== PP_2170 (Chorismate mutase family protein) in Pseudomonas putida ==

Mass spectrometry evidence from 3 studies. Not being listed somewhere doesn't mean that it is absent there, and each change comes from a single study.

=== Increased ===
Pseudomonas putida KT2440 cells in early exponential growth; 30 mM NaF vs no NaF in PP_3125 deletion: 11-fold (n=3)
Pseudomonas putida KT2440 cells in early exponential growth; 0.2 mM NaF vs no NaF in crcB deletion: 6.2-fold (n=3)
Pseudomonas putida KT2440 cells; 50 uM PQQ vs DMSO, start-phase culture: 2.7-fold (n=4)

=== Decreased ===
Pseudomonas putida KT2440 engineered strain 2595; 24 h vs 8 h in deepwell plates: 4.4-fold (n=3)
Pseudomonas putida KT2440 engineered strain 2595; 48 h vs 8 h in deepwell plates: 6.9-fold (n=3)
Pseudomonas putida KT2440 engineered strain 2595; 24 h vs 8 h in tubes: 2.9-fold (n=3)
Pseudomonas putida KT2440 engineered strain 2595; 48 h vs 8 h in tubes: quantified only in tube 8 h (n=3)